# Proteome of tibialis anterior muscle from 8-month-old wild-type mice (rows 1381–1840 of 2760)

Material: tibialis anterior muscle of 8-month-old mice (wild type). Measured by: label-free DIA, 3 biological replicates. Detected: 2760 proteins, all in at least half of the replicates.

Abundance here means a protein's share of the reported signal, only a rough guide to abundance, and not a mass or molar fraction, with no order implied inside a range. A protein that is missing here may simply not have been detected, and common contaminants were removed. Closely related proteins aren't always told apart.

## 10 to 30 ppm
- 2310061I04Rik, RIKEN cDNA 2310061I04 gene
- Abcf1, ATP-binding cassette sub-family F member 1
- Abcf3, ATP-binding cassette sub-family F member 3
- Abhd12, Lysophosphatidylserine lipase ABHD12
- Ablim2, Actin-binding LIM protein 2
- Acaa1a, 3-ketoacyl-CoA thiolase A, peroxisomal
- Aco1, Cytoplasmic aconitate hydratase
- Acot7, Cytosolic acyl coenzyme A thioester hydrolase
- Acox1, Peroxisomal acyl-coenzyme A oxidase 1
- Acp6, Lysophosphatidic acid phosphatase type 6
- Acss1, Acetyl-coenzyme A synthetase 2-like, mitochondrial
- Adck1, AarF domain-containing protein kinase 1
- Adhfe1, Hydroxyacid-oxoacid transhydrogenase, mitochondrial
- Ado, 2-aminoethanethiol dioxygenase
- Adprhl1, Inactive ADP-ribosyltransferase ARH2
- Adrm1, Proteasomal ubiquitin receptor ADRM1
- Afg1l, AFG1-like ATPase
- Aip, AH receptor-interacting protein
- Akr1e2, 1,5-anhydro-D-fructose reductase
- Akt2, RAC-beta serine/threonine-protein kinase
- Alpk3, Alpha-protein kinase 3
- Alyref, THO complex subunit 4
- Angptl7, Angiopoietin-related protein 7
- Ano10, Anoctamin-10
- Anp32e, Acidic leucine-rich nuclear phosphoprotein 32 family member E
- Aoc3, Amine oxidase [copper-containing] 3
- Ap2a2, AP-2 complex subunit alpha-2
- Ap2b1, AP-2 complex subunit beta
- Apex1, DNA repair nuclease/redox regulator APEX1
- Apoa4, Apolipoprotein A-IV
- Apoe, Apolipoprotein E
- Appl1, DCC-interacting protein 13-alpha
- Arih1, E3 ubiquitin-protein ligase ARIH1
- Arl1, ADP-ribosylation factor-like protein 1
- Armc1, Armadillo repeat-containing protein 1
- Armt1, Damage-control phosphatase ARMT1
- Arpc1a, Actin-related protein 2/3 complex subunit 1A
- Arpc2, Actin-related protein 2/3 complex subunit 2
- Arpc5l, Actin-related protein 2/3 complex subunit 5-like protein
- Asb2, Ankyrin repeat and SOCS box protein 2
- Asl, Argininosuccinate lyase
- Atox1, Copper transport protein ATOX1
- Atp2b1, Plasma membrane calcium-transporting ATPase 1
- Atp5pf, ATP synthase peripheral stalk subunit F6, mitochondrial
- Atp6v1b2, V-type proton ATPase subunit B, brain isoform
- Atp6v1c1, V-type proton ATPase subunit C 1
- Atp6v1e1, V-type proton ATPase subunit E 1
- Atp6v1g1, V-type proton ATPase subunit G 1
- Azgp1, Zinc-alpha-2-glycoprotein
- Bag6, Large proline-rich protein BAG6
- Bcam, Basal cell adhesion molecule
- Bcap29, B-cell receptor-associated protein 29
- Bcap31, B-cell receptor-associated protein 31
- Bckdk, Branched-chain alpha-ketoacid dehydrogenase kinase
- Bles03, UPF0696 protein C11orf68 homolog
- Btf3, Transcription factor BTF3
- Btf3l4, Transcription factor BTF3 homolog 4
- Cald1, Caldesmon 1
- Cand1, Cullin-associated NEDD8-dissociated protein 1
- Carm1, Histone-arginine methyltransferase CARM1
- Cav3, Caveolin-3
- Cavin3, Caveolae-associated protein 3
- Ccdc124, Coiled-coil domain-containing protein 124
- Ccdc47, PAT complex subunit CCDC47
- Cd300lg, CMRF35-like molecule 9
- Cd38, ADP-ribosyl cyclase/cyclic ADP-ribose hydrolase 1
- Cd81, CD81 antigen
- Cd9, CD9 antigen
- Cdipt, CDP-diacylglycerol--inositol 3-phosphatidyltransferase
- Cfh, Complement factor H
- Chchd7, Coiled-coil-helix-coiled-coil-helix domain-containing protein 7
- Chmp4b, Charged multivesicular body protein 4b
- Chordc1, Cysteine and histidine-rich domain-containing protein 1
- Clcn1, Chloride channel protein 1
- Clptm1, Putative lipid scramblase CLPTM1
- Cluh, Clustered mitochondria protein homolog
- Coa7, Cytochrome c oxidase assembly factor 7
- Col11a1, Collagen alpha-1(XI) chain
- Col18a1, Collagen alpha-1(XVIII) chain
- Col6a6, Collagen alpha-6(VI) chain
- Copa, Coatomer subunit alpha
- Copb2, Coatomer subunit beta'
- Cops5, COP9 signalosome complex subunit 5
- Cox7a2l, Cytochrome c oxidase subunit 7A2-like, mitochondrial
- Cpne1, Copine-1
- Cpox, Oxygen-dependent coproporphyrinogen-III oxidase, mitochondrial
- Crip2, Cysteine-rich protein 2
- Crk, Adapter molecule crk
- Crkl, Crk-like protein
- Csde1, Cold shock domain-containing protein E1
- Csnk2a1, Casein kinase II subunit alpha
- Csnk2b, Casein kinase II subunit beta
- Ctdnep1, CTD nuclear envelope phosphatase 1
- Ctnnb1/Jup, Catenin beta-1
- Ctps1, CTP synthase 1
- Cul1, Cullin-1
- Cul3, Cullin-3
- Cyp27a1, Sterol 26-hydroxylase, mitochondrial
- Dazap1, DAZ-associated protein 1
- Dcaf6, DDB1- and CUL4-associated factor 6
- Dcaf8, DDB1- and CUL4-associated factor 8
- Dctn1, Dynactin subunit 1
- Dctn3, Dynactin subunit 3
- Ddx39b, Spliceosome RNA helicase Ddx39b
- Ddx5, Probable ATP-dependent RNA helicase DDX5
- Denr, Density-regulated protein
- Dguok, Deoxyguanosine kinase, mitochondrial
- Dhrs7b, Dehydrogenase/reductase SDR family member 7B
- Diaph1, Protein diaphanous homolog 1
- Dmac2l, ATP synthase subunit s, mitochondrial
- Dnajb11, DnaJ homolog subfamily B member 11
- Dnajb12, DnaJ homolog subfamily B member 12
- Dnajb5, DnaJ homolog subfamily B member 5
- Dnajc3, DnaJ homolog subfamily C member 3
- Dnm1/Dnm2, Dynamin-1
- Dnm2, Dynamin-2
- Dtd1, D-aminoacyl-tRNA deacylase 1
- Dusp28, Dual specificity phosphatase 28
- Dync1i2, Cytoplasmic dynein 1 intermediate chain 2
- Dync1li1, Cytoplasmic dynein 1 light intermediate chain 1
- Dynll1/Dynll2, Dynein light chain 1, cytoplasmic
- Dynlrb1, Dynein light chain roadblock-type 1
- Dynlt3, Dynein light chain Tctex-type 3
- E0CYV9, Uncharacterized protein C4orf54 homolog
- Echdc1, Ethylmalonyl-CoA decarboxylase
- Edf1, Endothelial differentiation-related factor 1
- Ehbp1l1, EH domain-binding protein 1-like protein 1
- Ehd3/Ehd1, EH domain-containing protein 3
- Eif1ax, Eukaryotic translation initiation factor 1A, X-chromosomal
- Eif2a, Eukaryotic translation initiation factor 2A
- Eif2s2, Eukaryotic translation initiation factor 2 subunit 2
- Eif3d, Eukaryotic translation initiation factor 3 subunit D
- Eif3h, Eukaryotic translation initiation factor 3 subunit H
- Eif3i, Eukaryotic translation initiation factor 3 subunit I
- Eif3k, Eukaryotic translation initiation factor 3 subunit K
- Eif3l, Eukaryotic translation initiation factor 3 subunit L
- Eif3m, Eukaryotic translation initiation factor 3 subunit M
- Eif5, Eukaryotic translation initiation factor 5
- Eloc, Elongin-C
- Emc3, ER membrane protein complex subunit 3
- Emc6, ER membrane protein complex subunit 6
- Emc7, Endoplasmic reticulum membrane protein complex subunit 7
- Enoph1, Enolase-phosphatase E1
- Enpp4, Bis(5'-adenosyl)-triphosphatase enpp4
- Epb41, Protein 4.1
- Ephx1, Epoxide hydrolase 1
- Erap1, Endoplasmic reticulum aminopeptidase 1
- Erp29, Endoplasmic reticulum resident protein 29
- Esyt2, Extended synaptotagmin-2
- Etfrf1, Electron transfer flavoprotein regulatory factor 1
- Ewsr1, RNA-binding protein EWS
- F2, Prothrombin
- Fabp5, Fatty acid-binding protein 5
- Fam114a2, Protein FAM114A2
- Fam98a, Protein FAM98A
- Fbxo40, F-box only protein 40
- Fdx1, Adrenodoxin, mitochondrial
- Fetub, Fetuin-B
- Flad1, FAD synthase
- Flnb, Filamin-B
- Fus, RNA-binding protein FUS
- Fxr2, RNA-binding protein FXR2
- G3bp2, Ras GTPase-activating protein-binding protein 2
- Ganab, Neutral alpha-glucosidase AB
- Gcn1, Stalled ribosome sensor GCN1
- Gda, Guanine deaminase
- Gfm2, Ribosome-releasing factor 2, mitochondrial
- Gfus, GDP-L-fucose synthase
- Ggct, Gamma-glutamylcyclotransferase
- Gls, Glutaminase kidney isoform, mitochondrial
- Gmfb, Glia maturation factor beta
- Gmps, GMP synthase [glutamine-hydrolyzing]
- Gpam, Glycerol-3-phosphate acyltransferase 1, mitochondrial
- Gpcpd1, Glycerophosphocholine phosphodiesterase GPCPD1
- Gss, Glutathione synthetase
- H2-L, H-2 class I histocompatibility antigen, L-D alpha chain
- Hccs, Holocytochrome c-type synthase
- Hdlbp, Vigilin
- Herc4, Probable E3 ubiquitin-protein ligase HERC4
- Hmga1, High mobility group protein HMG-I/HMG-Y
- Hmox2, Heme oxygenase 2
- Hnrnpab, Heterogeneous nuclear ribonucleoprotein A/B
- Hnrnpc, Heterogeneous nuclear ribonucleoproteins C1/C2
- Hnrnpl, Heterogeneous nuclear ribonucleoprotein L
- Hnrnpm, Heterogeneous nuclear ribonucleoprotein M
- Hnrnpul2, Heterogeneous nuclear ribonucleoprotein U-like protein 2
- Homer1, Homer protein homolog 1
- Hook3, Protein Hook homolog 3
- Hp1bp3, Heterochromatin protein 1-binding protein 3
- Hrg, Histidine-rich glycoprotein
- Hsd11b1, 11-beta-hydroxysteroid dehydrogenase 1
- Hspa12b, Heat shock 70 kDa protein 12B
- Hspbp1, Hsp70-binding protein 1
- Htra2, Serine protease HTRA2, mitochondrial
- Iba57, Iron-sulfur cluster assembly factor IBA57, mitochondrial
- Igbp1, Immunoglobulin-binding protein 1
- Ighg3, Immunoglobulin heavy constant gamma 3
- Ighv1-81, Immunoglobulin heavy variable 1-81
- Igkv6-13, Immunoglobulin kappa variable 6-13
- Iqgap1, Ras GTPase-activating-like protein IQGAP1
- Irgm1, Immunity-related GTPase family M protein 1
- Isca2, Iron-sulfur cluster assembly 2 homolog, mitochondrial
- Isg15, Ubiquitin-like protein ISG15
- Itih3, Inter-alpha-trypsin inhibitor heavy chain H3
- Itih4, Inter alpha-trypsin inhibitor, heavy chain 4
- Khdrbs1, KH domain-containing, RNA-binding, signal transduction-associated protein 1
- Khsrp, Far upstream element-binding protein 2
- Kif1c/Kif1a/Kif1b, Kinesin-like protein KIF1C
- Kpna1, Importin subunit alpha-5
- Kpna6, Importin subunit alpha-7
- Ktn1, Kinectin
- Lactb2, Endoribonuclease LACTB2
- Lamp2, Lysosome-associated membrane glycoprotein 2
- Lbr, Delta(14)-sterol reductase LBR
- Lcp1, Plastin-2
- Lemd2, LEM domain-containing protein 2
- Lgalsl, Galectin-related protein
- Lgmn, Legumain
- Lhpp, Phospholysine phosphohistidine inorganic pyrophosphate phosphatase
- Lims1, LIM and senescent cell antigen-like-containing domain protein 1
- Lman2, Vesicular integral-membrane protein VIP36
- Lmnb2, Lamin-B2
- Lrg1, Leucine-rich HEV glycoprotein
- Lrrc47, Leucine-rich repeat-containing protein 47
- Lyrm4, LYR motif-containing protein 4
- Lzic, Protein LZIC
- Manf, Mesencephalic astrocyte-derived neurotrophic factor
- Map2k2, Dual specificity mitogen-activated protein kinase kinase 2
- Map7d1, MAP7 domain-containing protein 1
- Mapk3, Mitogen-activated protein kinase 3
- Mapk8/Mapk9, Mitogen-activated protein kinase 8
- Mapre1, Microtubule-associated protein RP/EB family member 1
- Mat2b, Methionine adenosyltransferase 2 subunit beta
- Mcu, Calcium uniporter protein, mitochondrial
- Mecp2, Methyl-CpG-binding protein 2
- Memo1, Protein MEMO1
- Metap2, Methionine aminopeptidase 2
- Mettl26, Methyltransferase-like 26
- Mfap5, Microfibrillar-associated protein 5
- Mfn1, Mitofusin-1
- Mief2, Mitochondrial dynamics protein MID49
- Minpp1, Multiple inositol polyphosphate phosphatase 1
- Mlf1, Myeloid leukemia factor 1
- Mlycd, Malonyl-CoA decarboxylase, mitochondrial
- Mmab, Corrinoid adenosyltransferase MMAB
- Mob2, MOB kinase activator 2
- Mob4, MOB-like protein phocein
- Mrpl14, Large ribosomal subunit protein uL14m
- Mrpl23, Large ribosomal subunit protein uL23m
- Mrpl37, Large ribosomal subunit protein mL37
- Mrpl39, Large ribosomal subunit protein mL39
- Mrpl55, Large ribosomal subunit protein mL55
- Mrps23, Small ribosomal subunit protein mS23
- Mrps34, Small ribosomal subunit protein mS34
- Mrps5, Small ribosomal subunit protein uS5m
- Mrps7, Small ribosomal subunit protein uS7m
- Mtatp6, ATP synthase F(0) complex subunit a
- Mtres1, Mitochondrial transcription rescue factor 1
- Mtx1, Metaxin-1
- Mvp, Major vault protein
- Myl6, Myosin light polypeptide 6
- Myl9, Myosin regulatory light polypeptide 9
- Myo18a, Unconventional myosin-XVIIIa
- Myorg, Myogenesis-regulating glycosidase
- Naa15, N-alpha-acetyltransferase 15, NatA auxiliary subunit
- Nae1, NEDD8-activating enzyme E1 regulatory subunit
- Nans, N-acetylneuraminate-9-phosphate synthase
- Nap1l1, Nucleosome assembly protein 1-like 1
- Napg, Gamma-soluble NSF attachment protein
- Naxd, ATP-dependent (S)-NAD(P)H-hydrate dehydratase
- Ncln, BOS complex subunit NCLN
- Ndufaf1, Complex I intermediate-associated protein 30, mitochondrial
- Ndufv3, NADH dehydrogenase [ubiquinone] flavoprotein 3, mitochondrial
- Neu2, Sialidase-2
- Nfs1, Cysteine desulfurase
- Nit1, Deaminated glutathione amidase
- Nlrx1, NLR family member X1
- Nmt1, Glycylpeptide N-tetradecanoyltransferase 1
- Nomo1, BOS complex subunit NOMO1
- Npc2, NPC intracellular cholesterol transporter 2
- Npm1, Nucleophosmin
- Nsf, Vesicle-fusing ATPase
- Nt5dc3, 5'-nucleotidase domain-containing protein 3
- Nudt16, U8 snoRNA-decapping enzyme
- Nudt6, Nucleoside diphosphate-linked moiety X motif 6
- Obsl1, Obscurin-like protein 1
- Opa3, Optic atrophy 3 protein homolog
- Osbpl1a, Oxysterol-binding protein-related protein 1
- Otud6b, Deubiquitinase OTUD6B
- Oxsm, 3-oxoacyl-[acyl-carrier-protein] synthase, mitochondrial
- Pacsin2, Protein kinase C and casein kinase substrate in neurons protein 2
- Pafah1b2, Platelet-activating factor acetylhydrolase IB subunit alpha2
- Palld, Palladin
- Pals2, Protein PALS2
- Parp3, Protein mono-ADP-ribosyltransferase PARP3
- Parvb, Beta-parvin
- Pcyt1a, Choline-phosphate cytidylyltransferase A
- Pcyt2, Ethanolamine-phosphate cytidylyltransferase
- Pdcd6, Programmed cell death protein 6
- Perm1, PGC-1 and ERR-induced regulator in muscle protein 1
- Pgm2l1, Glucose 1,6-bisphosphate synthase
- Pgrmc2, Membrane-associated progesterone receptor component 2
- Picalm, Phosphatidylinositol-binding clathrin assembly protein
- Pip4k2b, Phosphatidylinositol 5-phosphate 4-kinase type-2 beta
- Pitpnb, Phosphatidylinositol transfer protein beta isoform
- Pitrm1, Presequence protease, mitochondrial
- Plaat3, Phospholipase A and acyltransferase 3
- Plcd4, 1-phosphatidylinositol 4,5-bisphosphate phosphodiesterase delta-4
- Pls3, Plastin-3
- Pm20d2, Xaa-Arg dipeptidase
- Poldip2, Polymerase delta-interacting protein 2
- Pomgnt2, Protein O-linked-mannose beta-1,4-N-acetylglucosaminyltransferase 2
- Popdc2, Popeye domain-containing protein 2
- Ppat, Amidophosphoribosyltransferase
- Ppm1a, Protein phosphatase 1A
- Ppp1cc, Serine/threonine-protein phosphatase PP1-gamma catalytic subunit
- Ppp1r14c, Protein phosphatase 1 regulatory subunit 14C
- Ppp2r3a, 3222402P14Rik protein
- Ppp2r5a, Serine/threonine-protein phosphatase 2A 56 kDa regulatory subunit alpha isoform
- Ppp2r5d, Serine/threonine-protein phosphatase 2A 56 kDa regulatory subunit
- Ppp3r1, Calcineurin subunit B type 1
- Ppp5c, Serine/threonine-protein phosphatase 5
- Preb, Guanine nucleotide-exchange factor SEC12
- Prkab2, 5'-AMP-activated protein kinase subunit beta-2
- Prkag1, 5'-AMP-activated protein kinase subunit gamma-1
- Prkag3, 5'-AMP-activated protein kinase subunit gamma-3
- Prkcsh, Glucosidase 2 subunit beta
- Prmt5, Protein arginine N-methyltransferase 5
- Prpsap1, Phosphoribosyl pyrophosphate synthase-associated protein 1
- Prpsap2, Phosphoribosyl pyrophosphate synthase-associated protein 2
- Prrc1, Protein PRRC1
- Psmb7, Proteasome subunit beta type-7
- Psmd5, 26S proteasome non-ATPase regulatory subunit 5
- Psme2, Proteasome activator complex subunit 2
- Ptcd3, Small ribosomal subunit protein mS39
- Ptms, Parathymosin
- Ptpn11, Tyrosine-protein phosphatase non-receptor type 11
- Q8WUR0, Protein C19orf12 homolog
- Rab12, Ras-related protein Rab-12
- Rad23a, UV excision repair protein RAD23 homolog A
- Rbbp7, Histone-binding protein RBBP7
- Rbmx, RNA-binding motif protein, X chromosome
- Rcn2, Reticulocalbin-2
- Rer1, Protein RER1
- Rfk, Riboflavin kinase
- Rpl29, Large ribosomal subunit protein eL29
- Rpl32, Large ribosomal subunit protein eL32
- Rpl36a, Large ribosomal subunit protein eL42
- Rpl37a, Large ribosomal subunit protein eL43
- Rplp2, Large ribosomal subunit protein P2
- Rps21, Small ribosomal subunit protein eS21
- Rps6ka3, Ribosomal protein S6 kinase alpha-3
- Rps6kb2, Ribosomal protein S6 kinase beta-2
- Rraga, Ras-related GTP-binding protein A
- Rragb/Rraga, Ras-related GTP-binding protein B
- Rragd, Ras-related GTP-binding protein D
- Rrm1, Ribonucleoside-diphosphate reductase large subunit
- Rtn3, Reticulon-3
- Rtn4ip1, NAD(P)H oxidoreductase RTN4IP1, mitochondrial
- Ruvbl2, RuvB-like 2
- Scn4a, Sodium channel protein type 4 subunit alpha
- Sec23a, Protein transport protein Sec23A
- Sec24c, Sec24-related gene family, member C (S. cerevisiae)
- Sec61a2, Protein transport protein Sec61 subunit alpha isoform 2
- Sec62, Translocation protein SEC62
- Selenot, Thioredoxin reductase-like selenoprotein T
- Selenow, Selenoprotein W
- Sema3c, Semaphorin-3C
- Sephs1, Selenide, water dikinase 1
- Septin2, Septin-2
- Serpinb1a, Leukocyte elastase inhibitor A
- Set, Protein SET
- Sf3b3, Splicing factor 3B subunit 3
- Sfpq, Splicing factor, proline- and glutamine-rich
- Sh3glb1, Endophilin-B1
- Sirt5, NAD-dependent protein deacylase sirtuin-5, mitochondrial
- Slc12a2, Solute carrier family 12 member 2
- Slc16a1, Monocarboxylate transporter 1
- Slirp, SRA stem-loop-interacting RNA-binding protein, mitochondrial
- Smox, Spermine oxidase
- Smtn, Smoothelin
- Smtnl1, Smoothelin-like protein 1
- Snrpd2, Small nuclear ribonucleoprotein Sm D2
- Snrpd3, Small nuclear ribonucleoprotein Sm D3
- Snu13, NHP2-like protein 1
- Snx12, Sorting nexin-12
- Sorbs1, Sorbin and SH3 domain-containing protein 1
- Sorbs2, Sorbin and SH3 domain-containing protein 2
- Sorbs3, Vinexin
- Srsf1, Serine/arginine-rich splicing factor 1
- Srsf2, Serine/arginine-rich splicing factor 2
- Srsf7, Serine/arginine-rich splicing factor 7
- Ssb, Lupus La protein homolog
- Ssr3, Translocon-associated protein subunit gamma
- St3gal6, Type 2 lactosamine alpha-2,3-sialyltransferase
- Steap3, Metalloreductase STEAP3
- Steap4, Metalloreductase STEAP4
- Strn3, Striatin-3
- Stt3a, Dolichyl-diphosphooligosaccharide--protein glycosyltransferase subunit STT3A
- Stt3b, Dolichyl-diphosphooligosaccharide--protein glycosyltransferase subunit STT3B
- Stx12, Syntaxin-12
- Stx4, Syntaxin-4
- Stx7, Syntaxin-7
- Stxbp3, Syntaxin-binding protein 3
- Sub1, Activated RNA polymerase II transcriptional coactivator p15
- Supv3l1, ATP-dependent RNA helicase SUPV3L1, mitochondrial
- Sync, Syncoilin
- Synj2bp, Synaptojanin-2-binding protein
- Tacc2, Transforming acidic coiled-coil-containing protein 2
- Tars3, Threonine--tRNA ligase 2, cytoplasmic
- Tatdn1, Deoxyribonuclease TATDN1
- Tbc1d1, TBC1 domain family member 1
- Tbcb, Tubulin-folding cofactor B
- Tfrc, Transferrin receptor protein 1
- Timm13, Mitochondrial import inner membrane translocase subunit Tim13
- Timm21, Mitochondrial import inner membrane translocase subunit Tim21
- Timm23, Mitochondrial import inner membrane translocase subunit Tim23
- Tiprl, TIP41-like protein
- Tln1, Talin-1
- Tmed7, Transmembrane p24-trafficking protein 7
- Tmem256, Transmembrane protein 256
- Tmem38b, Trimeric intracellular cation channel type B
- Tmem43, Transmembrane protein 43
- Tmem70, Transmembrane protein 70, mitochondrial
- Tmx2, Thioredoxin-related transmembrane protein 2
- Tmx4, Thioredoxin-related transmembrane protein 4
- Tom1l2, TOM1-like protein 2
- Tppp, Tubulin polymerization-promoting protein
- Tprkb, EKC/KEOPS complex subunit Tprkb
- Trim54, Tripartite motif-containing protein 54
- Tsn, Translin
- Tspan8, Tetraspanin-8
- Tubb2a, Tubulin beta-2A chain
- Txlnb, Beta-taxilin
- Txnrd2, Thioredoxin reductase 2, mitochondrial
- Uba3, NEDD8-activating enzyme E1 catalytic subunit
- Ube2i, SUMO-conjugating enzyme UBC9
- Ube2r2, Ubiquitin-conjugating enzyme E2 R2
- Ube3a, Ubiquitin-protein ligase E3A
- Ubr4, E3 ubiquitin-protein ligase UBR4
- Uqcc2, Ubiquinol-cytochrome c reductase complex assembly factor 2
- Uqcr11, Cytochrome b-c1 complex subunit 10
- Usp15, Ubiquitin carboxyl-terminal hydrolase 15
- Usp24, Ubiquitin carboxyl-terminal hydrolase 24
- Usp4, Ubiquitin carboxyl-terminal hydrolase 4
- Usp47, Ubiquitin carboxyl-terminal hydrolase 47
- Usp9x, Ubiquitin carboxyl-terminal hydrolase 9X
- Vamp3, Vesicle-associated membrane protein 3
- Vbp1, Prefoldin subunit 3
- Vmp1, Vacuole membrane protein 1
- Vps26b, Vacuolar protein sorting-associated protein 26B
- Vps28, Vacuolar protein sorting-associated protein 28 homolog
- Vps29, Vacuolar protein sorting-associated protein 29
- Vps4a, Vacuolar protein sorting-associated protein 4A
- Wwp1, NEDD4-like E3 ubiquitin-protein ligase WWP1
- Xpnpep1, Xaa-Pro aminopeptidase 1
- Yif1b, Protein YIF1B
- Ykt6, Synaptobrevin homolog YKT6
- Zbtb8os, Protein archease
- Zmpste24, CAAX prenyl protease 1 homolog